## Asparagine synthetase [glutamine-hydrolyzing] (asns) in Danio rerio [A3KQK2]

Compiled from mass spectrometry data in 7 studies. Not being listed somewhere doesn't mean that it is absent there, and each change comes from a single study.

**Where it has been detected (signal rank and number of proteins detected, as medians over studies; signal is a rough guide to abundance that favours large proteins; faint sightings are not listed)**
- PAC2 cells; no. 560 of 6400 (1 study)
- gastrointestinal tract; no. 690 of 1700 (1 study)
- sperm; no. 1300 of 4700 (1 study)
- liver; no. 1400 of 5200 (1 study)
- embryo; no. 1600 of 3800 (1 study)
- ventricle; no. 1800 of 5000 (1 study)
- atrium; no. 2100 of 5300 (1 study)
- larval trunk; no. 2200 of 5700 (1 study)

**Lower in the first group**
- day 28 (late stationary phase) vs day 4 (early exponential phase) — zebrafish PAC2 embryonic cell line cultured cells — 2-fold (n=3)
- day 18 (early stationary phase) vs day 7 (mid-exponential phase) — zebrafish PAC2 embryonic cell line cultured cells — 1.6-fold (n=3)